Proteins in blood plasma from healthy adult humans after depletion of the twelve most abundant proteins

Blood was drawn from healthy adults into EDTA tubes, and the plasma was passed over immunoaffinity columns that remove the twelve most abundant plasma proteins, among them albumin, immunoglobulins, transferrin, fibrinogen and haptoglobin. Removing these proteins lets the mass spectrometer reach less abundant ones. The remaining proteins were digested with trypsin and measured by label-free data-independent mass spectrometry. These donors served as the healthy comparison group in a search for blood markers of idiopathic pulmonary fibrosis.

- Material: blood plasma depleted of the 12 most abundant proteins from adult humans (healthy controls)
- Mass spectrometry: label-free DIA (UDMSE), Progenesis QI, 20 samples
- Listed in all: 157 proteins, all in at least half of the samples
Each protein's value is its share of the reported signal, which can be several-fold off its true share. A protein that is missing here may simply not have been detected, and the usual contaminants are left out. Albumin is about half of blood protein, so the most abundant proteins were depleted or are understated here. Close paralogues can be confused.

| symbol | accession | protein name | abundance (%) |
| --- | --- | --- | --- |
| C3 | P01024 | Complement C3 | 13 |
| HPX/WASHC4/BABAM2 | P02790 | Hemopexin | 6.1 |
| CP | P00450 | Ceruloplasmin | 5.3 |
| GC/COG6 | P02774 | Vitamin D-binding protein | 4.9 |
| A1BG | P04217 | Alpha-1B-glycoprotein | 4 |
| CFB | P00751 | Complement factor B | 3.4 |
| AHSG | P02765 | Alpha-2-HS-glycoprotein | 3.2 |
| APOH | P02749 | Beta-2-glycoprotein 1 | 3.2 |
| ITIH2 | P19823 | Inter-alpha-trypsin inhibitor heavy chain H2 | 3 |
| APOA4/APOL3 | P06727 | Apolipoprotein A-IV | 2.8 |
| ITIH4 | Q14624 | Inter-alpha-trypsin inhibitor heavy chain H4 | 2.5 |
| PLG/PLGLB1/PLGLA | P00747 | Plasminogen | 2.2 |
| SERPINC1 | P01008 | Antithrombin-III | 2.1 |
| KNG1 | P01042 | Kininogen-1 | 2 |
| F2 | P00734 | Prothrombin | 2 |
| ITIH1 | P19827 | Inter-alpha-trypsin inhibitor heavy chain H1 | 1.9 |
| SERPING1 | P05155 | Plasma protease C1 inhibitor | 1.8 |
| SERPINA3 | P01011 | Alpha-1-antichymotrypsin | 1.8 |
| HP | P00738 | Haptoglobin | 1.6 |
| VTN | P04004 | Vitronectin | 1.6 |
| AFM/PRAMEF19 | P43652 | Afamin | 1.5 |
| AMBP | P02760 | Protein AMBP | 1.2 |
| C9 | P02748 | Complement component C9 | 1.1 |
| CFH | P08603 | Complement factor H | 1.1 |
| PON1 | P27169 | Serum paraoxonase/arylesterase 1 | 1.1 |
| C5/ATF7IP | P01031 | Complement C5 | 1.1 |
| GSN | P06396 | Gelsolin | 1 |
| APOE | P02649 | Apolipoprotein E | 0.92 |
| HRG | P04196 | Histidine-rich glycoprotein | 0.91 |
| CFI | P05156 | Complement factor I | 0.81 |
| CLU | P10909 | Clusterin | 0.8 |
| C4BPA | P04003 | C4b-binding protein alpha chain | 0.71 |
| C1R | P00736 | Complement C1r subcomponent | 0.68 |
| AGT | P01019 | Angiotensinogen | 0.65 |
| APOC3 | P02656 | Apolipoprotein C-III | 0.61 |
| PGLYRP2 | Q96PD5 | N-acetylmuramoyl-L-alanine amidase | 0.61 |
| SERPINF2 | P08697 | Alpha-2-antiplasmin | 0.58 |
| LRG1 | P02750 | Leucine-rich alpha-2-glycoprotein | 0.55 |
| KLKB1 | P03952 | Plasma kallikrein | 0.54 |
| SERPIND1 | P05546 | Heparin cofactor 2 | 0.53 |
| RBP4 | P02753 | Retinol-binding protein 4 | 0.48 |
| IGFALS | P35858 | Insulin-like growth factor-binding protein complex acid labile subunit | 0.46 |
| C4A | P0C0L4 | Complement C4-A | 0.45 |
| LUM | P51884 | Lumican | 0.45 |
| C6 | P13671 | Complement component C6 | 0.4 |
| ANXA1 | P04083 | Annexin A1 | 0.38 |
| C1S | P09871 | Complement C1s subcomponent | 0.37 |
| APOD | P05090 | Apolipoprotein D | 0.37 |
| C7 | P10643 | Complement component C7 | 0.37 |
| ITIH3 | Q06033 | Inter-alpha-trypsin inhibitor heavy chain H3 | 0.35 |
| APOC2 | P02655 | Apolipoprotein C-II | 0.34 |
| C8G | P07360 | Complement component C8 gamma chain | 0.32 |
| APOC1 | P02654 | Apolipoprotein C-I | 0.32 |
| C8A | P07357 | Complement component C8 alpha chain | 0.29 |
| C8B | P07358 | Complement component C8 beta chain | 0.28 |
| SERPINA6 | P08185 | Corticosteroid-binding globulin | 0.27 |
| SAA4 | P35542 | Serum amyloid A-4 protein | 0.26 |
| SERPINA10 | Q9UK55 | Protein Z-dependent protease inhibitor | 0.25 |
| ATRN | O75882 | Attractin | 0.24 |
| PROS1 | P07225 | Vitamin K-dependent protein S | 0.24 |
| SERPINF1 | P36955 | Pigment epithelium-derived factor | 0.24 |
| SERPINA4 | P29622 | Kallistatin | 0.22 |
| MMP19 | Q99542 | Matrix metalloproteinase-19 | 0.21 |
| CPN2 | P22792 | Carboxypeptidase N subunit 2 | 0.2 |
| KIN | O60870 | DNA/RNA-binding protein KIN17 | 0.2 |
| TTR | P02766 | Transthyretin | 0.17 |
| HPR | P00739 | Haptoglobin-related protein | 0.16 |
| HABP2 | Q14520 | Factor VII-activating protease | 0.16 |
| C2 | P06681 | Complement C2 | 0.14 |
| CFP | P27918 | Properdin | 0.14 |
| AZGP1 | P25311 | Zinc-alpha-2-glycoprotein | 0.14 |
| CLEC3B | P05452 | Tetranectin | 0.13 |
| HBA1 | P69905 | Hemoglobin subunit alpha | 0.12 |
| HBB/HBG1/HBG2 | P68871 | Hemoglobin subunit beta | 0.12 |
| F10 | P00742 | Coagulation factor X | 0.12 |
| MAP7D3 | Q8IWC1 | MAP7 domain-containing protein 3 | 0.12 |
| APOM | O95445 | Apolipoprotein M | 0.11 |
| C1QC | P02747 | Complement C1q subcomponent subunit C | 0.11 |
| MORC2 | Q9Y6X9 | ATPase MORC2 | 0.1 |
| SLIRP | Q9GZT3 | SRA stem-loop-interacting RNA-binding protein, mitochondrial | 0.1 |
| POTEF | A5A3E0 | POTE ankyrin domain family member F | 0.093 |
| BTD | P43251 | Biotinidase | 0.092 |
| C1QB | P02746 | Complement C1q subcomponent subunit B | 0.087 |
| KTN1 | Q86UP2 | Kinectin | 0.083 |
| C4B | P0C0L5 | Complement C4-B | 0.076 |
| SELENOP | P49908 | Selenoprotein P | 0.072 |
| HSPH1 | Q92598 | Heat shock protein 105 kDa | 0.07 |
| ACTC1/ACTA2/ACTA1/… | P68032 | Actin, alpha cardiac muscle 1 | 0.067 |
| ACTB/ACTG1 | P60709 | Actin, cytoplasmic 1 | 0.066 |
| MAP7D1 | Q3KQU3 | MAP7 domain-containing protein 1 | 0.061 |
| ECM1 | Q16610 | Extracellular matrix protein 1 | 0.06 |
| FCN3 | O75636 | Ficolin-3 | 0.059 |
| CPN1 | P15169 | Carboxypeptidase N catalytic chain | 0.058 |
| FETUB | Q9UGM5 | Fetuin-B | 0.055 |
| APOC4 | P55056 | Apolipoprotein C-IV | 0.055 |
| MYL6 | P60660 | Myosin light polypeptide 6 | 0.05 |
| SERPINA7 | P05543 | Thyroxine-binding globulin | 0.049 |
| SHBG | P04278 | Sex hormone-binding globulin | 0.048 |
| CD5L | O43866 | CD5 antigen-like | 0.048 |
| TVP23C | Q96ET8 | Golgi apparatus membrane protein TVP23 homolog C | 0.046 |
| C1QA | P02745 | Complement C1q subcomponent subunit A | 0.045 |
| IQSEC3 | Q9UPP2 | IQ motif and SEC7 domain-containing protein 3 | 0.045 |
| PZP | P20742 | Pregnancy zone protein | 0.044 |
| TMTC3 | Q6ZXV5 | Protein O-mannosyl-transferase TMTC3 | 0.044 |
| CNDP1 | Q96KN2 | Beta-Ala-His dipeptidase | 0.043 |
| RDUR | Q0VG73 | Putative protein RDUR | 0.043 |
| HBE1 | P02100 | Hemoglobin subunit epsilon | 0.043 |
| APOF | Q13790 | Apolipoprotein F | 0.04 |
| C1RL | Q9NZP8 | Complement C1r subcomponent-like protein | 0.039 |
| F9 | P00740 | Coagulation factor IX | 0.039 |
| SEPTIN6 | Q14141 | Septin-6 | 0.039 |
| CD14 | P08571 | Monocyte differentiation antigen CD14 | 0.038 |
| APOL1 | O14791 | Apolipoprotein L1 | 0.036 |
| C4BPB | P20851 | C4b-binding protein beta chain | 0.035 |
| BAZ2B | Q9UIF8 | Bromodomain adjacent to zinc finger domain protein 2B | 0.032 |
| SMC3 | Q9UQE7 | Structural maintenance of chromosomes protein 3 | 0.031 |
| GPLD1 | P80108 | Phosphatidylinositol-glycan-specific phospholipase D | 0.029 |
| HYI | Q5T013 | Putative hydroxypyruvate isomerase | 0.029 |
| PIP4K2C | Q8TBX8 | Phosphatidylinositol 5-phosphate 4-kinase type-2 gamma | 0.025 |
| CFHR2 | P36980 | Complement factor H-related protein 2 | 0.025 |
| GPX3 | P22352 | Glutathione peroxidase 3 | 0.024 |
| HBD | P02042 | Hemoglobin subunit delta | 0.023 |
| PIK3C2B | O00750 | Phosphatidylinositol 4-phosphate 3-kinase C2 domain-containing subunit beta | 0.022 |
| MAP7 | Q14244 | Ensconsin | 0.022 |
| CFHR1 | Q03591 | Complement factor H-related protein 1 | 0.022 |
| METTL18 | O95568 | Histidine protein methyltransferase 1 homolog | 0.022 |
| EFEMP1 | Q12805 | EGF-containing fibulin-like extracellular matrix protein 1 | 0.02 |
| PIBF1 | Q8WXW3 | Progesterone-induced-blocking factor 1 | 0.02 |
| H0YJW9 | H0YJW9 | Uncharacterized protein | 0.019 |
| HGFAC | Q04756 | Hepatocyte growth factor activator serine protease | 0.018 |
| CEP104 | O60308 | Centrosomal protein of 104 kDa | 0.017 |
| PTGDS | P41222 | Prostaglandin-H2 D-isomerase | 0.016 |
| B2M | P61769 | Beta-2-microglobulin | 0.016 |
| VCL | P18206 | Vinculin | 0.016 |
| PPBP | P02775 | Platelet basic protein | 0.015 |
| LINC00301 | Q8NCQ3 | Putative uncharacterized protein encoded by LINC00301 | 0.014 |
| ALPK2 | Q86TB3 | Alpha-protein kinase 2 | 0.013 |
| FAM171B | Q6P995 | Protein FAM171B | 0.013 |
| ZNHIT2 | Q9UHR6 | Zinc finger HIT domain-containing protein 2 | 0.012 |
| SAA1/SAA2 | P0DJI8 | Serum amyloid A-1 protein | 0.011 |
| BCHE | P06276 | Cholinesterase | 0.0097 |
| LCAT | P04180 | Phosphatidylcholine-sterol acyltransferase | 0.0087 |
| GSDMC | Q9BYG8 | Gasdermin-C | 0.0083 |
| F12 | P00748 | Coagulation factor XII | 0.0083 |
| LBP | P18428 | Lipopolysaccharide-binding protein | 0.0079 |
| CFHR5 | Q9BXR6 | Complement factor H-related protein 5 | 0.0068 |
| CLEC4F | Q8N1N0 | C-type lectin domain family 4 member F | 0.0053 |
| PIP4K2A | P48426 | Phosphatidylinositol 5-phosphate 4-kinase type-2 alpha | 0.0051 |
| FBLN1 | P23142 | Fibulin-1 | 0.0047 |
| F13A1 | P00488 | Coagulation factor XIII A chain | 0.0041 |
| ACTBL2 | Q562R1 | Beta-actin-like protein 2 | 0.0041 |
| CA1 | P00915 | Carbonic anhydrase 1 | 0.0036 |
| CST3 | P01034 | Cystatin-C | 0.0033 |
| CPB2 | Q96IY4 | Carboxypeptidase B2 | 0.0029 |
| ARHGAP35 | Q9NRY4 | Rho GTPase-activating protein 35 | 0.0018 |
| KDM3B | Q7LBC6 | Lysine-specific demethylase 3B | 0.0016 |
| PLTP | P55058 | Phospholipid transfer protein | 0.0013 |

Values are shares of the total measured protein signal in each sample, not absolute amounts. Complement C3 leads the list, and the other high-ranking proteins are mostly liver-made plasma proteins: complement factors, hemopexin, ceruloplasmin, vitamin D-binding protein, apolipoproteins, inter-alpha-trypsin inhibitor heavy chains and serpins such as antithrombin and C1 inhibitor. Ranks reflect what is left after depletion, so the removed proteins are missing or reduced, and haptoglobin remains only as a depletion residue.